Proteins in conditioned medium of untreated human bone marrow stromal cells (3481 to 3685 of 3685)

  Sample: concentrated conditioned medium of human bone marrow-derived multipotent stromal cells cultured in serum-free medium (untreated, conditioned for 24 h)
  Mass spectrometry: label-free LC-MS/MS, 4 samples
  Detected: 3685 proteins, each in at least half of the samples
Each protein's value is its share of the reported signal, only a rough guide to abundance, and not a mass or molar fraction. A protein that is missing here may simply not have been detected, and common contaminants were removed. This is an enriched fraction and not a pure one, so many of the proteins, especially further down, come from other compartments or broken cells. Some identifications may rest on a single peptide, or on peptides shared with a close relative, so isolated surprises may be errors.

Dynein light chain Tctex-type 3 (DYNLT3): 4.9 ppm, known location: nucleus and cytoplasm; SH2 domain-containing protein 4A (SH2D4A): 4.8 ppm, known location: cytoplasm; Cation-dependent mannose-6-phosphate receptor (M6PR): 4.8 ppm, known location: lysosome; A disintegrin and metalloproteinase with thrombospondin motifs 14 (ADAMTS14): 4.8 ppm, known location: secreted and extracellular space; La-related protein 7 (LARP7): 4.8 ppm, known location: nucleus and nucleoplasm; Phosphomannomutase 1 (PMM1): 4.8 ppm, known location: cytoplasm; Ribonucleases P/MRP protein subunit POP1 (POP1): 4.8 ppm, known location: nucleus and nucleolus; High mobility group nucleosome-binding domain-containing protein 5 (HMGN5): 4.8 ppm, known location: nucleus; LanC-like protein 2 (LANCL2): 4.7 ppm, known location: nucleus and cytoplasm; Lipoamide acyltransferase component of branched-chain alpha-keto acid dehydrogenase complex, mitochondrial (DBT): 4.7 ppm, known location: mitochondrion; Uncharacterized protein C1orf122 (C1orf122): 4.7 ppm.
Succinate--CoA ligase [ADP-forming] subunit beta, mitochondrial (SUCLA2): 4.7 ppm, known location: mitochondrion; Phosphoribosyl pyrophosphate synthase-associated protein 1 (PRPSAP1): 4.6 ppm; Fructose-bisphosphate aldolase B (ALDOB): 4.6 ppm, known location: cytoplasm and cytosol; Trafficking protein particle complex subunit 1 (TRAPPC1): 4.6 ppm, known location: Golgi and endoplasmic reticulum; Splicing factor 3B subunit 5 (SF3B5): 4.6 ppm, known location: nucleus; Signal peptidase complex subunit 2 (SPCS2): 4.6 ppm, known location: endoplasmic reticulum; Carboxypeptidase N catalytic chain (CPN1): 4.5 ppm, known location: secreted and extracellular space; H(+)/Cl(-) exchange transporter 7 (CLCN7): 4.5 ppm, known location: lysosome; Transcription and mRNA export factor ENY2 (ENY2): 4.5 ppm, known location: nucleus and nucleoplasm; RRP12-like protein (RRP12): 4.5 ppm, known location: nucleus and nucleolus; Formin-binding protein 1 (FNBP1): 4.4 ppm, known location: cytoplasm and cytoskeleton.
Thymocyte nuclear protein 1 (THYN1): 4.4 ppm, known location: nucleus; Autophagy-related protein 16-1 (ATG16L1): 4.4 ppm, known location: cytoplasm and preautophagosomal structure membrane; Signal transducer and activator of transcription 6 (STAT6): 4.4 ppm, known location: cytoplasm and nucleus; BLOC-1-related complex subunit 5 (BORCS5): 4.3 ppm, known location: lysosome; Insulin-like growth factor-binding protein complex acid labile subunit (IGFALS): 4.3 ppm, known location: secreted and extracellular space; Serine/threonine-protein phosphatase 4 regulatory subunit 2 (PPP4R2): 4.3 ppm, known location: cytoplasm and cytoskeleton; CDP-diacylglycerol--inositol 3-phosphatidyltransferase (CDIPT): 4.3 ppm, known location: endoplasmic reticulum and cell membrane; U4/U6 small nuclear ribonucleoprotein Prp4 (PRPF4): 4.3 ppm, known location: nucleus; Collagen alpha-1(XV) chain (COL15A1): 4.3 ppm, known location: secreted and extracellular space; DnaJ homolog subfamily C member 1 (DNAJC1): 4.3 ppm, known location: endoplasmic reticulum and nucleus; MORF4 family-associated protein 1 (MRFAP1): 4.3 ppm, known location: nucleus and cytoplasm.
EPM2A-interacting protein 1 (EPM2AIP1): 4.3 ppm, known location: endoplasmic reticulum; Guanine nucleotide-binding protein-like 1 (GNL1): 4.2 ppm; Beta-galactosidase-1-like protein (GLB1L): 4.2 ppm, known location: secreted; ARF GTPase-activating protein GIT1 (GIT1): 4.2 ppm, known location: cytoplasm and synapse; FERM domain-containing protein 6 (FRMD6): 4.2 ppm, known location: cytoplasm and cell membrane; Adenosine 3'-phospho 5'-phosphosulfate transporter 1 (SLC35B2): 4.1 ppm, known location: Golgi; Insulin-like growth factor 2 mRNA-binding protein 3 (IGF2BP3): 4.1 ppm, known location: nucleus and cytoplasm; Metallothionein-1B (MT1B/MT1F/MT1E/…): 4 ppm; Neurabin-2 (PPP1R9B): 4 ppm, known location: cytoplasm and cytoskeleton; T-complex protein 11-like protein 1 (TCP11L1): 4 ppm; Serine/arginine repetitive matrix protein 1 (SRRM1): 4 ppm, known location: nucleus.
Epsin-3 (EPN3): 4 ppm, known location: cytoplasm and perinuclear region; [F-actin]-monooxygenase MICAL2 (MICAL2): 4 ppm, known location: nucleus and cytoplasm; Far upstream element-binding protein 3 (FUBP3): 3.9 ppm, known location: nucleus; Coagulation factor XIII A chain (F13A1): 3.9 ppm, known location: cytoplasm and secreted; Cotranscriptional regulator ARB2A (ARB2A): 3.9 ppm, known location: nucleus and cytoplasm; Glycogen synthase kinase-3 alpha (GSK3A): 3.9 ppm; Dehydrogenase/reductase SDR family member 4-like 2 (DHRS4L2/DHRS4): 3.9 ppm, known location: secreted; Ankyrin repeat domain-containing protein 17 (ANKRD17): 3.9 ppm, known location: cytoplasm and nucleus; Cyclin-dependent kinase 2 (CDK2): 3.8 ppm, known location: cytoplasm and cytoskeleton; HLA class I histocompatibility antigen, alpha chain F (HLA-F): 3.8 ppm, known location: cell membrane and early endosome membrane; Spliceosome-associated protein CWC27 homolog (CWC27): 3.8 ppm, known location: nucleus.
Melanoma-associated antigen D1 (MAGED1): 3.7 ppm, known location: cytoplasm and cell membrane; Ubiquitin carboxyl-terminal hydrolase 24 (USP24): 3.7 ppm; Ras-related protein Rab-4A (RAB4A): 3.7 ppm, known location: membrane and cytoplasm; RanBP-type and C3HC4-type zinc finger-containing protein 1 (RBCK1): 3.7 ppm; COMM domain-containing protein 5 (COMMD5): 3.7 ppm, known location: cytoplasm and nucleus; Glutamine synthetase (GLUL): 3.7 ppm, known location: cytoplasm and cytosol; Fos-related antigen 2 (FOSL2): 3.6 ppm, known location: nucleus; Histone PARylation factor 1 (HPF1): 3.6 ppm, known location: chromosome and nucleus; ATPase inhibitor, mitochondrial (ATP5IF1): 3.6 ppm, known location: mitochondrion; Noelin (OLFM1): 3.6 ppm, known location: secreted and synapse; 5-phosphohydroxy-L-lysine phospho-lyase (PHYKPL): 3.5 ppm, known location: mitochondrion.
Branched-chain alpha-ketoacid dehydrogenase kinase (BCKDK): 3.5 ppm, known location: mitochondrion; Nuclear pore complex protein Nup50 (NUP50): 3.5 ppm, known location: nucleus and nuclear pore complex; E3 ubiquitin-protein ligase BRE1A (RNF20): 3.5 ppm, known location: nucleus; Testis-expressed protein 264 (TEX264): 3.5 ppm, known location: endoplasmic reticulum and cytoplasmic vesicle; RAB11-binding protein RELCH (RELCH): 3.5 ppm, known location: recycling endosome and Golgi; Protein ELYS (AHCTF1): 3.5 ppm, known location: cytoplasm and nucleus; tRNA (guanine(26)-N(2))-dimethyltransferase (TRMT1): 3.5 ppm, known location: mitochondrion and nucleus; Replication termination factor 2 (RTF2): 3.4 ppm, known location: chromosome; Putative RNA-binding protein Luc7-like 1 (LUC7L): 3.4 ppm; Abl interactor 2 (ABI2): 3.4 ppm, known location: cytoplasm and nucleus; Cathepsin S (CTSS): 3.4 ppm, known location: lysosome and secreted.
E3 ubiquitin-protein ligase KCMF1 (KCMF1): 3.4 ppm, known location: cytoplasm and late endosome; Myomegalin (PDE4DIP): 3.4 ppm, known location: Golgi and cytoplasm; Angiopoietin-related protein 3 (ANGPTL3): 3.4 ppm, known location: secreted and cell projection; Protein cholesin (CHLSN): 3.4 ppm, known location: secreted; Transmembrane 9 superfamily member 4 (TM9SF4): 3.4 ppm, known location: membrane and Golgi; Platelet-activating factor acetylhydrolase (PLA2G7): 3.4 ppm, known location: secreted and extracellular space; Dual specificity calcium/calmodulin-dependent 3',5'-cyclic nucleotide phosphodiesterase 1C (PDE1C/PDE1A/PDE1B): 3.4 ppm, known location: lysosome; Bcl2-associated agonist of cell death (BAD): 3.4 ppm, known location: mitochondrion and cytoplasm; E3 ubiquitin-protein ligase HECTD3 (HECTD3): 3.4 ppm, known location: cytoplasm and perinuclear region; MAP kinase-activated protein kinase 3 (MAPKAPK3): 3.4 ppm, known location: nucleus and cytoplasm; Protein FAM114A2 (FAM114A2): 3.3 ppm.
Girdin (CCDC88A): 3.3 ppm, known location: cell membrane and cytoplasm; BLOC-1-related complex subunit 7 (BORCS7): 3.3 ppm, known location: lysosome; Elongator complex protein 6 (ELP6): 3.3 ppm, known location: cytoplasm and nucleus; Structural maintenance of chromosomes protein 2 (SMC2): 3.3 ppm, known location: nucleus and cytoplasm; Target of rapamycin complex subunit LST8 (MLST8): 3.3 ppm, known location: lysosome and cytoplasm; Putative cytochrome b-c1 complex subunit Rieske-like protein 1 (UQCRFS1P1/UQCRFS1): 3.3 ppm, known location: membrane; Ketosamine-3-kinase (FN3KRP): 3.3 ppm; SPATS2-like protein (SPATS2L): 3.3 ppm, known location: cytoplasm and nucleus; Cleavage and polyadenylation specificity factor subunit 7 (CPSF7): 3.3 ppm, known location: nucleus and cytoplasm; La-related protein 4 (LARP4): 3.2 ppm, known location: cytoplasm and stress granule; Nucleus accumbens-associated protein 1 (NACC1): 3.2 ppm, known location: nucleus and cytoplasm.
SH3 domain-containing protein 19 (SH3D19): 3.2 ppm, known location: cytoplasm and nucleus; Allergin-1 (MILR1): 3.1 ppm, known location: cell membrane; Protein max (MAX): 3.1 ppm, known location: nucleus and cell projection; Afadin (AFDN): 3.1 ppm, known location: cell junction and adherens junction; Transmembrane protein 263 (TMEM263): 3.1 ppm, known location: membrane; Regulator of G-protein signaling 10 (RGS10): 3.1 ppm, known location: cytoplasm and cytosol; Schlafen family member 5 (SLFN5): 3.1 ppm; Signal peptide peptidase-like 2A (SPPL2A): 3.1 ppm, known location: late endosome membrane and lysosome; Sodium/potassium-transporting ATPase subunit beta-1-interacting protein 4 (NKAIN4): 3.1 ppm, known location: cell membrane; Propionyl-CoA carboxylase alpha chain, mitochondrial (PCCA): 3 ppm, known location: mitochondrion; Ribonuclease H2 subunit C (RNASEH2C): 3 ppm, known location: nucleus.
DNA replication licensing factor MCM7 (MCM7): 3 ppm, known location: nucleus and chromosome; Triple functional domain protein (TRIO): 3 ppm, known location: cytoplasm and cell projection; Uridine-cytidine kinase-like 1 (UCKL1): 3 ppm, known location: cytoplasm and nucleus; Zinc finger CCCH domain-containing protein 18 (ZC3H18): 3 ppm, known location: nucleus; Guanine nucleotide-binding protein subunit beta-4 (GNB4): 2.9 ppm; 1-phosphatidylinositol 4,5-bisphosphate phosphodiesterase delta-1 (PLCD1): 2.9 ppm; von Willebrand factor A domain-containing protein 5A (VWA5A): 2.9 ppm; Galactose-1-phosphate uridylyltransferase (GALT): 2.8 ppm; Oxysterol-binding protein-related protein 1 (OSBPL1A): 2.8 ppm, known location: late endosome; Interferon gamma (IFNG): 2.8 ppm, known location: secreted; Sodium/potassium-transporting ATPase subunit beta-1 (ATP1B1): 2.8 ppm, known location: cell membrane and apical cell membrane.
Calcium-binding and coiled-coil domain-containing protein 2 (CALCOCO2): 2.8 ppm, known location: cytoplasm and perinuclear region; Very-long-chain enoyl-CoA reductase (TECR): 2.7 ppm, known location: endoplasmic reticulum; Egl nine homolog 1 (EGLN1/EGLN3): 2.7 ppm, known location: cytoplasm and nucleus; Protein YIPF3 (YIPF3): 2.7 ppm, known location: cell membrane and cytoplasm; Low-density lipoprotein receptor-related protein 11 (LRP11): 2.7 ppm, known location: membrane; Nucleoplasmin-3 (NPM3): 2.7 ppm, known location: nucleus and nucleolus; CREB-regulated transcription coactivator 1 (CRTC1): 2.6 ppm, known location: cytoplasm and nucleus; Propionyl-CoA carboxylase beta chain, mitochondrial (PCCB): 2.6 ppm, known location: mitochondrion; Replication protein A 32 kDa subunit (RPA2): 2.5 ppm, known location: nucleus and pml body; Probable ATP-dependent RNA helicase DDX23 (DDX23): 2.5 ppm, known location: nucleus and chromosome; Brefeldin A-inhibited guanine nucleotide-exchange protein 2 (ARFGEF2): 2.5 ppm, known location: cytoplasm and membrane.
Tetraspanin-6 (TSPAN6): 2.5 ppm, known location: membrane; Syntaxin-3 (STX3): 2.5 ppm, known location: apical cell membrane and nucleus; Ephrin type-A receptor 4 (EPHA4): 2.4 ppm, known location: cell membrane and cell projection; FMR1-interacting protein NUFIP2 (NUFIP2): 2.4 ppm, known location: nucleus and cytoplasm; Band 4.1-like protein 3 (EPB41L3): 2.4 ppm, known location: cytoplasm and cytoskeleton; RNA-binding protein 26 (RBM26): 2.4 ppm; Sortilin (SORT1): 2.4 ppm, known location: Golgi and endosome membrane; Coiled-coil domain-containing protein 91 (CCDC91): 2.4 ppm, known location: membrane and Golgi; DNA (cytosine-5)-methyltransferase 1 (DNMT1): 2.4 ppm, known location: nucleus; Zinc finger CCCH domain-containing protein 4 (ZC3H4): 2.3 ppm, known location: chromosome; Golgin subfamily A member 2 (GOLGA2): 2.3 ppm, known location: Golgi and endoplasmic reticulum.
Multiple PDZ domain protein (MPDZ): 2.3 ppm, known location: cell membrane and apical cell membrane; Protocadherin-7 (PCDH7): 2.3 ppm, known location: cell membrane; SPARC-like protein 1 (SPARCL1): 2.3 ppm, known location: secreted and extracellular space; Uncharacterized protein C11orf98 (C11orf98): 2.2 ppm; Uridine 5'-monophosphate synthase (UMPS): 2.2 ppm; Serine/threonine-protein kinase PRP4 homolog (PRP4K): 2.2 ppm, known location: nucleus and chromosome; Retinol dehydrogenase 11 (RDH11): 2.2 ppm, known location: endoplasmic reticulum; Transmembrane prolyl 4-hydroxylase (P4HTM): 2.1 ppm, known location: endoplasmic reticulum; Glycylpeptide N-tetradecanoyltransferase 2 (NMT2): 2.1 ppm, known location: cytoplasm and membrane; Phosphomevalonate kinase (PMVK): 2.1 ppm, known location: cytoplasm and cytosol; Pro-opiomelanocortin (POMC): 2.1 ppm, known location: secreted.
E3 ubiquitin-protein ligase SMURF2 (SMURF2): 2.1 ppm, known location: nucleus and cytoplasm; Cullin-4A (CUL4A): 2.1 ppm; Signal-induced proliferation-associated 1-like protein 1 (SIPA1L1): 2 ppm, known location: cytoplasm and cytoskeleton; Secretory carrier-associated membrane protein 1 (SCAMP1): 2 ppm, known location: Golgi and recycling endosome membrane; Septin-6 (SEPTIN6): 2 ppm, known location: cytoplasm and cytoskeleton; F-BAR domain only protein 2 (FCHO2): 1.9 ppm, known location: membrane and clathrin-coated pit; Nuclear distribution protein nudE homolog 1 (NDE1/NDEL1): 1.9 ppm, known location: cytoplasm and cytoskeleton; Microfibrillar-associated protein 1 (MFAP1): 1.8 ppm, known location: nucleus; Glucose-induced degradation protein 4 homolog (GID4): 1.8 ppm; Ribosome biogenesis protein BRX1 homolog (BRIX1): 1.8 ppm, known location: nucleus and nucleolus; Lipase maturation factor 2 (LMF2): 1.8 ppm, known location: endoplasmic reticulum.
Mortality factor 4-like protein 2 (MORF4L2/MORF4L1): 1.8 ppm, known location: nucleus; Cilia- and flagella-associated protein 36 (CFAP36): 1.8 ppm, known location: nucleus and cytoplasm; Vascular endothelial growth factor receptor 1 (FLT1): 1.7 ppm, known location: cell membrane and endosome; 2,4-dienoyl-CoA reductase [(3E)-enoyl-CoA-producing], mitochondrial (DECR1): 1.7 ppm, known location: mitochondrion; Transmembrane protein 237 (TMEM237): 1.7 ppm, known location: membrane and cell projection; FLYWCH family member 2 (FLYWCH2): 1.6 ppm; CCR4-NOT transcription complex subunit 9 (CNOT9): 1.6 ppm, known location: nucleus and cytoplasm; SR-related and CTD-associated factor 4 (SCAF4/SCAF8): 1.6 ppm, known location: nucleus; Serine/threonine-protein kinase PAK 1 (PAK1): 1.6 ppm, known location: cytoplasm and cell junction; Interferon-induced protein with tetratricopeptide repeats 5 (IFIT5): 1.5 ppm, known location: cell projection and ruffle membrane; Mitogen-activated protein kinase kinase kinase kinase 5 (MAP4K5): 1.5 ppm, known location: cytoplasm.
Tenascin-X (TNXB): 1.5 ppm, known location: secreted and extracellular space; Protein YIPF6 (YIPF6): 1.5 ppm, known location: Golgi; Cyclin-D1-binding protein 1 (CCNDBP1): 1.5 ppm, known location: cytoplasm and nucleus; Phosphatidylinositol 3,4,5-trisphosphate-dependent Rac exchanger 1 protein (PREX1): 1.4 ppm, known location: cytoplasm and cytosol; Nitric oxide synthase-interacting protein (NOSIP): 1.4 ppm, known location: cytoplasm and nucleus; Heterochromatin protein 1-binding protein 3 (HP1BP3): 1.4 ppm, known location: nucleus and chromosome; Zinc finger RNA-binding protein (ZFR): 1.4 ppm, known location: nucleus and cytoplasm; Protein furry homolog-like (FRYL): 1.3 ppm; Peptidyl-prolyl cis-trans isomerase FKBP5 (FKBP5): 1.3 ppm, known location: cytoplasm and nucleus; Medium-chain acyl-CoA ligase ACSF2, mitochondrial (ACSF2): 1.3 ppm, known location: mitochondrion; Plexin-A4 (PLXNA4/PLXNA2): 1.3 ppm, known location: cell membrane.
Protocadherin-9 (PCDH9): 1.2 ppm, known location: cell membrane; Uncharacterized protein C9orf40 (C9orf40): 1.2 ppm; Mesenteric estrogen-dependent adipogenesis protein (MEDAG): 1.2 ppm, known location: cytoplasm; GRIP and coiled-coil domain-containing protein 2 (GCC2): 1.1 ppm, known location: cytoplasm and Golgi; Receptor-type tyrosine-protein phosphatase eta (PTPRJ): 1.1 ppm, known location: cell membrane and cell projection; Adenosylhomocysteinase 3 (AHCYL2): 1 ppm, known location: cytoplasm and microsome; N-alpha-acetyltransferase 30 (NAA30): 0.93 ppm, known location: cytoplasm and nucleus; BCL2/adenovirus E1B 19 kDa protein-interacting protein 3-like (BNIP3L): 0.92 ppm, known location: nucleus and endoplasmic reticulum; Sister chromatid cohesion protein PDS5 homolog A (PDS5A): 0.82 ppm, known location: nucleus; Inositol polyphosphate 5-phosphatase OCRL (OCRL/INPP5B): 0.78 ppm, known location: cytoplasmic vesicle and phagosome membrane; Epidermal growth factor receptor kinase substrate 8-like protein 2 (EPS8L2): 0.78 ppm, known location: cytoplasm and cell projection.
Arginine and glutamate-rich protein 1 (ARGLU1): 0.77 ppm, known location: nucleus and chromosome; Eukaryotic translation initiation factor 4E-binding protein 2 (EIF4EBP2): 0.74 ppm, known location: cytoplasm and nucleus; Tumor necrosis factor ligand superfamily member 13B (TNFSF13B): 0.72 ppm, known location: cell membrane and secreted; Rho-related GTP-binding protein RhoE (RND3): 0.67 ppm, known location: Golgi; Ubiquitin-associated protein 2 (UBAP2): 0.61 ppm, known location: nucleus and chromosome; Arf-GAP with GTPase, ANK repeat and PH domain-containing protein 3 (AGAP3/AGAP1): 0.5 ppm, known location: cytoplasm; Dedicator of cytokinesis protein 5 (DOCK5): 0.37 ppm, known location: cytoplasm and cell membrane.